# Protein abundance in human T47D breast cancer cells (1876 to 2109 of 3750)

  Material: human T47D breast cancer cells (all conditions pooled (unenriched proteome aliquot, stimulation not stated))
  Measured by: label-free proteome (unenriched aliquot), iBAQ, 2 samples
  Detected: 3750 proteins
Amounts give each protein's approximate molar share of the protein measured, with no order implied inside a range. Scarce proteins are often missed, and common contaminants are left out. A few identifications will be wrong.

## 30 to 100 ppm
{"symbol": "ACO1", "description": "Cytoplasmic aconitate hydratase"}
{"symbol": "ACSL1", "description": "Long-chain-fatty-acid--CoA ligase 1"}
{"symbol": "ACTR1B", "description": "Beta-centractin"}
{"symbol": "ADSL", "description": "Adenylosuccinate lyase"}
{"symbol": "AFG3L2", "description": "Mitochondrial inner membrane m-AAA protease component AFG3L2"}
{"symbol": "AHCYL1", "description": "S-adenosylhomocysteine hydrolase-like protein 1"}
{"symbol": "AKT1", "description": "RAC-alpha serine/threonine-protein kinase"}
{"symbol": "ANO10", "description": "Anoctamin-10"}
{"symbol": "ANXA9", "description": "Annexin A9"}
{"symbol": "ARRB1", "description": "Beta-arrestin-1"}
{"symbol": "ATP6AP2", "description": "Renin receptor"}
{"symbol": "BRI3BP", "description": "BRI3-binding protein"}
{"symbol": "C5orf22", "description": "UPF0489 protein C5orf22"}
{"symbol": "CAD", "description": "Multifunctional protein CAD"}
{"symbol": "CAV1", "description": "Caveolin-1"}
{"symbol": "CHMP3", "description": "Charged multivesicular body protein 3"}
{"symbol": "CLIC6", "description": "Chloride intracellular channel protein 6"}
{"symbol": "COPG2", "description": "Coatomer subunit gamma-2"}
{"symbol": "CUL4A", "description": "Cullin-4A"}
{"symbol": "DCTPP1", "description": "dCTP pyrophosphatase 1"}
{"symbol": "DEGS1", "description": "Sphingolipid delta(4)-desaturase DES1"}
{"symbol": "DHX15", "description": "ATP-dependent RNA helicase DHX15"}
{"symbol": "DNAJC17", "description": "DnaJ homolog subfamily C member 17"}
{"symbol": "EIF2AK2", "description": "Interferon-induced, double-stranded RNA-activated protein kinase"}
{"symbol": "ELOVL7", "description": "Very long chain fatty acid elongase 7"}
{"symbol": "ELP1", "description": "Elongator complex protein 1"}
{"symbol": "ERI3", "description": "ERI1 exoribonuclease 3"}
{"symbol": "ESRP1", "description": "Epithelial splicing regulatory protein 1"}
{"symbol": "EXOC5", "description": "Exocyst complex component 5"}
{"symbol": "FAF2", "description": "FAS-associated factor 2"}
{"symbol": "FNTA", "description": "Protein farnesyltransferase/geranylgeranyltransferase type-1 subunit alpha"}
{"symbol": "FRYL", "description": "Protein furry homolog-like"}
{"symbol": "GAPVD1", "description": "GTPase-activating protein and VPS9 domain-containing protein 1"}
{"symbol": "GOLPH3", "description": "Golgi phosphoprotein 3"}
{"symbol": "GTPBP10", "description": "GTP-binding protein 10"}
{"symbol": "HARS2", "description": "Histidine--tRNA ligase, mitochondrial"}
{"symbol": "HINT2", "description": "Adenosine 5'-monophosphoramidase HINT2"}
{"symbol": "HINT3", "description": "Adenosine 5'-monophosphoramidase HINT3"}
{"symbol": "HNRNPH3", "description": "Heterogeneous nuclear ribonucleoprotein H3"}
{"symbol": "HUWE1", "description": "E3 ubiquitin-protein ligase HUWE1"}
{"symbol": "KIFBP", "description": "KIF-binding protein"}
{"symbol": "KPNA4", "description": "Importin subunit alpha-3"}
{"symbol": "LARP7", "description": "La-related protein 7"}
{"symbol": "LHPP", "description": "Phospholysine phosphohistidine inorganic pyrophosphate phosphatase"}
{"symbol": "LPCAT1", "description": "Lysophosphatidylcholine acyltransferase 1"}
{"symbol": "LRRFIP2", "description": "Leucine-rich repeat flightless-interacting protein 2"}
{"symbol": "LSM14A", "description": "Protein LSM14 homolog A"}
{"symbol": "LXN", "description": "Latexin"}
{"symbol": "MED20", "description": "Mediator of RNA polymerase II transcription subunit 20"}
{"symbol": "MMUT", "description": "Methylmalonyl-CoA mutase, mitochondrial"}
{"symbol": "MOB1A", "description": "MOB kinase activator 1A"}
{"symbol": "MRPL4", "description": "Large ribosomal subunit protein uL4m"}
{"symbol": "MRPL45", "description": "Large ribosomal subunit protein mL45"}
{"symbol": "MRPL53", "description": "Large ribosomal subunit protein mL53"}
{"symbol": "MRPS15", "description": "Small ribosomal subunit protein uS15m"}
{"symbol": "MRPS35", "description": "Small ribosomal subunit protein mS35"}
{"symbol": "MRPS9", "description": "Small ribosomal subunit protein uS9m"}
{"symbol": "MVD", "description": "Diphosphomevalonate decarboxylase"}
{"symbol": "MYG1", "description": "MYG1 exonuclease"}
{"symbol": "NDUFS2", "description": "NADH dehydrogenase [ubiquinone] iron-sulfur protein 2, mitochondrial"}
{"symbol": "NECTIN1", "description": "Nectin-1"}
{"symbol": "NELFCD", "description": "Negative elongation factor C/D"}
{"symbol": "NT5DC1", "description": "5'-nucleotidase domain-containing protein 1"}
{"symbol": "NUCB1", "description": "Nucleobindin-1"}
{"symbol": "NUDT9", "description": "ADP-ribose pyrophosphatase, mitochondrial"}
{"symbol": "NUP214", "description": "Nuclear pore complex protein Nup214"}
{"symbol": "OGDH", "description": "2-oxoglutarate dehydrogenase complex component E1"}
{"symbol": "OSBP", "description": "Oxysterol-binding protein 1"}
{"symbol": "OSTC", "description": "Oligosaccharyltransferase complex subunit OSTC"}
{"symbol": "PC", "description": "Pyruvate carboxylase, mitochondrial"}
{"symbol": "PCYOX1", "description": "Prenylcysteine oxidase 1"}
{"symbol": "PDE12", "description": "2',5'-phosphodiesterase 12"}
{"symbol": "PI4K2A", "description": "Phosphatidylinositol 4-kinase type 2-alpha"}
{"symbol": "PIGS", "description": "GPI-anchor transamidase component PIGS"}
{"symbol": "PPP1R12A", "description": "Protein phosphatase 1 regulatory subunit 12A"}
{"symbol": "PPP2R5D", "description": "Serine/threonine-protein phosphatase 2A 56 kDa regulatory subunit delta isoform"}
{"symbol": "PRCP", "description": "Lysosomal Pro-X carboxypeptidase"}
{"symbol": "PUS7", "description": "Pseudouridylate synthase 7 homolog"}
{"symbol": "QDPR", "description": "Dihydropteridine reductase"}
{"symbol": "RAB35", "description": "Ras-related protein Rab-35"}
{"symbol": "RAB9A", "description": "Ras-related protein Rab-9A"}
{"symbol": "RABGEF1", "description": "Rab5 GDP/GTP exchange factor"}
{"symbol": "RAD21", "description": "Double-strand-break repair protein rad21 homolog"}
{"symbol": "RBMX", "description": "RNA-binding motif protein, X chromosome"}
{"symbol": "RCC1", "description": "Regulator of chromosome condensation"}
{"symbol": "RFC2", "description": "Replication factor C subunit 2"}
{"symbol": "RPA2", "description": "Replication protein A 32 kDa subunit"}
{"symbol": "SLC31A1", "description": "High affinity copper uptake protein 1"}
{"symbol": "SLC4A1AP", "description": "Kanadaptin"}
{"symbol": "SMPDL3B", "description": "Acid sphingomyelinase-like phosphodiesterase 3b"}
{"symbol": "SPTLC1", "description": "Serine palmitoyltransferase 1"}
{"symbol": "STAMBP", "description": "STAM-binding protein"}
{"symbol": "STK26", "description": "Serine/threonine-protein kinase 26"}
{"symbol": "STX7", "description": "Syntaxin-7"}
{"symbol": "SUMF1", "description": "Formylglycine-generating enzyme"}
{"symbol": "TBRG4", "description": "FAST kinase domain-containing protein 4"}
{"symbol": "TMED5", "description": "Transmembrane emp24 domain-containing protein 5"}
{"symbol": "TMEM205", "description": "Transmembrane protein 205"}
{"symbol": "TOR1AIP2", "description": "Torsin-1A-interacting protein 2"}
{"symbol": "TUBB4A", "description": "Tubulin beta-4A chain"}
{"symbol": "UBQLN2", "description": "Ubiquilin-2"}
{"symbol": "UBR7", "description": "Putative E3 ubiquitin-protein ligase UBR7"}
{"symbol": "UFSP2", "description": "Ufm1-specific protease 2"}
{"symbol": "USP10", "description": "Ubiquitin carboxyl-terminal hydrolase 10"}
{"symbol": "WDR26", "description": "WD repeat-containing protein 26"}
{"symbol": "YARS2", "description": "Tyrosine--tRNA ligase, mitochondrial"}
{"symbol": "ZPR1", "description": "Zinc finger protein ZPR1"}

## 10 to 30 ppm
{"gene": "ACSL3", "protein_name": "Fatty acid CoA ligase Acsl3"}
{"gene": "AKAP1", "protein_name": "A-kinase anchor protein 1, mitochondrial"}
{"gene": "AKAP10", "protein_name": "A-kinase anchor protein 10, mitochondrial"}
{"gene": "ALCAM", "protein_name": "CD166 antigen"}
{"gene": "ANLN", "protein_name": "Anillin"}
{"gene": "AP2M1", "protein_name": "AP-2 complex subunit mu"}
{"gene": "ARHGEF7", "protein_name": "Rho guanine nucleotide exchange factor 7"}
{"gene": "ASPH", "protein_name": "Aspartyl/asparaginyl beta-hydroxylase"}
{"gene": "BCKDK", "protein_name": "Branched-chain alpha-ketoacid dehydrogenase kinase"}
{"gene": "CAST", "protein_name": "Calpastatin"}
{"gene": "CCDC12", "protein_name": "Coiled-coil domain-containing protein 12"}
{"gene": "CFAP20", "protein_name": "Cilia- and flagella-associated protein 20"}
{"gene": "CHD4", "protein_name": "Chromodomain-helicase-DNA-binding protein 4"}
{"gene": "CLPTM1", "protein_name": "Putative lipid scramblase CLPTM1"}
{"gene": "CNOT3", "protein_name": "CCR4-NOT transcription complex subunit 3"}
{"gene": "CROT", "protein_name": "Peroxisomal carnitine O-octanoyltransferase"}
{"gene": "DCP1A", "protein_name": "mRNA-decapping enzyme 1A"}
{"gene": "DGLUCY", "protein_name": "D-glutamate cyclase, mitochondrial"}
{"gene": "DNAJC2", "protein_name": "DnaJ homolog subfamily C member 2"}
{"gene": "DNASE2", "protein_name": "Deoxyribonuclease-2-alpha"}
{"gene": "DUSP22", "protein_name": "Dual specificity protein phosphatase 22"}
{"gene": "EIF2D", "protein_name": "Eukaryotic translation initiation factor 2D"}
{"gene": "EMD", "protein_name": "Emerin"}
{"gene": "ESYT2", "protein_name": "Extended synaptotagmin-2"}
{"gene": "EXOC4", "protein_name": "Exocyst complex component 4"}
{"gene": "FAM118B", "protein_name": "Protein FAM118B"}
{"gene": "FECH", "protein_name": "Ferrochelatase, mitochondrial"}
{"gene": "FERMT2", "protein_name": "Fermitin family homolog 2"}
{"gene": "FUCA2", "protein_name": "Plasma alpha-L-fucosidase"}
{"gene": "GMPR2", "protein_name": "GMP reductase 2"}
{"gene": "GNPDA2", "protein_name": "Glucosamine-6-phosphate deaminase 2"}
{"gene": "GRIPAP1", "protein_name": "GRIP1-associated protein 1"}
{"gene": "GTF2F2", "protein_name": "General transcription factor IIF subunit 2"}
{"gene": "H1-5", "protein_name": "Histone H1.5"}
{"gene": "HDGFL2", "protein_name": "Hepatoma-derived growth factor-related protein 2"}
{"gene": "HDHD2", "protein_name": "Haloacid dehalogenase-like hydrolase domain-containing protein 2"}
{"gene": "HMMR", "protein_name": "Hyaluronan mediated motility receptor"}
{"gene": "HPCAL1/HPCA", "protein_name": "Hippocalcin-like protein 1"}
{"gene": "IKBKB", "protein_name": "Inhibitor of nuclear factor kappa-B kinase subunit beta"}
{"gene": "KCTD12", "protein_name": "BTB/POZ domain-containing protein KCTD12"}
{"gene": "KIAA1143", "protein_name": "Uncharacterized protein KIAA1143"}
{"gene": "LANCL2", "protein_name": "LanC-like protein 2"}
{"gene": "LARS2", "protein_name": "Leucine--tRNA ligase, mitochondrial"}
{"gene": "LCN2", "protein_name": "Neutrophil gelatinase-associated lipocalin"}
{"gene": "MAPKAPK2", "protein_name": "MAP kinase-activated protein kinase 2"}
{"gene": "MBNL2", "protein_name": "Muscleblind-like protein 2"}
{"gene": "MIA2", "protein_name": "Melanoma inhibitory activity protein 2"}
{"gene": "MRPL20", "protein_name": "Large ribosomal subunit protein bL20m"}
{"gene": "MRPS26", "protein_name": "Small ribosomal subunit protein mS26"}
{"gene": "MTA2", "protein_name": "Metastasis-associated protein MTA2"}
{"gene": "MTCH1", "protein_name": "Mitochondrial carrier homolog 1"}
{"gene": "MTDH", "protein_name": "Protein LYRIC"}
{"gene": "MYH14", "protein_name": "Myosin-14"}
{"gene": "NAA25", "protein_name": "N-alpha-acetyltransferase 25, NatB auxiliary subunit"}
{"gene": "NDRG1", "protein_name": "Protein NDRG1"}
{"gene": "NDUFA9", "protein_name": "NADH dehydrogenase [ubiquinone] 1 alpha subcomplex subunit 9, mitochondrial"}
{"gene": "NEK7", "protein_name": "Serine/threonine-protein kinase Nek7"}
{"gene": "NEK9", "protein_name": "Serine/threonine-protein kinase Nek9"}
{"gene": "NFATC2IP", "protein_name": "NFATC2-interacting protein"}
{"gene": "NR2C2AP", "protein_name": "Nuclear receptor 2C2-associated protein"}
{"gene": "NUDCD1", "protein_name": "NudC domain-containing protein 1"}
{"gene": "NUP54", "protein_name": "Nucleoporin p54"}
{"gene": "OXA1L", "protein_name": "Mitochondrial inner membrane protein OXA1L"}
{"gene": "PACS1", "protein_name": "Phosphofurin acidic cluster sorting protein 1"}
{"gene": "PACSIN3", "protein_name": "Protein kinase C and casein kinase substrate in neurons protein 3"}
{"gene": "PAK1", "protein_name": "Serine/threonine-protein kinase PAK 1"}
{"gene": "PAPSS1", "protein_name": "Bifunctional 3'-phosphoadenosine 5'-phosphosulfate synthase 1"}
{"gene": "PCCA", "protein_name": "Propionyl-CoA carboxylase alpha chain, mitochondrial"}
{"gene": "PCCB", "protein_name": "Propionyl-CoA carboxylase beta chain, mitochondrial"}
{"gene": "PDPK1/PDPK2P", "protein_name": "3-phosphoinositide-dependent protein kinase 1"}
{"gene": "PEX19/DCAF8", "protein_name": "Peroxisomal biogenesis factor 19"}
{"gene": "PIN4", "protein_name": "Peptidyl-prolyl cis-trans isomerase NIMA-interacting 4"}
{"gene": "PNPLA4", "protein_name": "Patatin-like phospholipase domain-containing protein 4"}
{"gene": "PNPT1", "protein_name": "Polyribonucleotide nucleotidyltransferase 1, mitochondrial"}
{"gene": "POLR2E", "protein_name": "DNA-directed RNA polymerases I, II, and III subunit RPABC1"}
{"gene": "PPP2R5E", "protein_name": "Serine/threonine-protein phosphatase 2A 56 kDa regulatory subunit epsilon isoform"}
{"gene": "PRKAG1", "protein_name": "5'-AMP-activated protein kinase subunit gamma-1"}
{"gene": "PRKCI", "protein_name": "Protein kinase C iota type"}
{"gene": "PRPF4", "protein_name": "U4/U6 small nuclear ribonucleoprotein Prp4"}
{"gene": "PRUNE1", "protein_name": "Exopolyphosphatase PRUNE1"}
{"gene": "PSMB8", "protein_name": "Proteasome subunit beta type-8"}
{"gene": "QRICH1", "protein_name": "Transcriptional regulator QRICH1"}
{"gene": "RAB17", "protein_name": "Ras-related protein Rab-17"}
{"gene": "RAB3GAP1", "protein_name": "Rab3 GTPase-activating protein catalytic subunit"}
{"gene": "RAB6B", "protein_name": "Ras-related protein Rab-6B"}
{"gene": "RABAC1", "protein_name": "Prenylated Rab acceptor protein 1"}
{"gene": "RBM14", "protein_name": "RNA-binding protein 14"}
{"gene": "RBP7", "protein_name": "Retinoid-binding protein 7"}
{"gene": "RHOA", "protein_name": "Transforming protein RhoA"}
{"gene": "RP2", "protein_name": "Protein XRP2"}
{"gene": "RRAS2", "protein_name": "Ras-related protein R-Ras2"}
{"gene": "RRBP1", "protein_name": "Ribosome-binding protein 1"}
{"gene": "RTF1", "protein_name": "RNA polymerase-associated protein RTF1 homolog"}
{"gene": "SCYL2", "protein_name": "SCY1-like protein 2"}
{"gene": "SELENOF", "protein_name": "Selenoprotein F"}
{"gene": "SEPTIN5", "protein_name": "Septin-5"}
{"gene": "SERPINA6", "protein_name": "Corticosteroid-binding globulin"}
{"gene": "SGTA", "protein_name": "Small glutamine-rich tetratricopeptide repeat-containing protein alpha"}
{"gene": "SHPK", "protein_name": "Sedoheptulokinase"}
{"gene": "SMARCE1", "protein_name": "SWI/SNF-related matrix-associated actin-dependent regulator of chromatin subfamily E member 1"}
{"gene": "SMC1A", "protein_name": "Structural maintenance of chromosomes protein 1A"}
{"gene": "SMNDC1", "protein_name": "Survival of motor neuron-related-splicing factor 30"}
{"gene": "SNRNP200", "protein_name": "U5 small nuclear ribonucleoprotein 200 kDa helicase"}
{"gene": "SRPK2", "protein_name": "SRSF protein kinase 2"}
{"gene": "SRRT", "protein_name": "Serrate RNA effector molecule homolog"}
{"gene": "SSU72", "protein_name": "RNA polymerase II subunit A C-terminal domain phosphatase SSU72"}
{"gene": "STK3", "protein_name": "Serine/threonine-protein kinase 3"}
{"gene": "STMN1", "protein_name": "Stathmin"}
{"gene": "STMN2", "protein_name": "Stathmin-2"}
{"gene": "STOM", "protein_name": "Stomatin"}
{"gene": "STX3", "protein_name": "Syntaxin-3"}
{"gene": "TAF15", "protein_name": "TATA-binding protein-associated factor 2N"}
{"gene": "TAP2", "protein_name": "Antigen peptide transporter 2"}
{"gene": "TFB2M", "protein_name": "Dimethyladenosine transferase 2, mitochondrial"}
{"gene": "TIA1", "protein_name": "Cytotoxic granule associated RNA binding protein TIA1"}
{"gene": "TMEM109", "protein_name": "Voltage-gated monoatomic cation channel TMEM109"}
{"gene": "TMTC3", "protein_name": "Protein O-mannosyl-transferase TMTC3"}
{"gene": "TOR1A", "protein_name": "Torsin-1A"}
{"gene": "TOR1AIP1", "protein_name": "Torsin-1A-interacting protein 1"}
{"gene": "TRMT6", "protein_name": "tRNA (adenine(58)-N(1))-methyltransferase non-catalytic subunit TRM6"}
{"gene": "TSTD1", "protein_name": "Thiosulfate:glutathione sulfurtransferase"}
{"gene": "TXLNG", "protein_name": "Gamma-taxilin"}
{"gene": "UBL7", "protein_name": "Ubiquitin-like protein 7"}
{"gene": "UBQLN4", "protein_name": "Ubiquilin-4"}
{"gene": "USP9X", "protein_name": "Ubiquitin carboxyl-terminal hydrolase 9X"}
{"gene": "VAMP7", "protein_name": "Vesicle-associated membrane protein 7"}
{"gene": "ZFAND1", "protein_name": "AN1-type zinc finger protein 1"}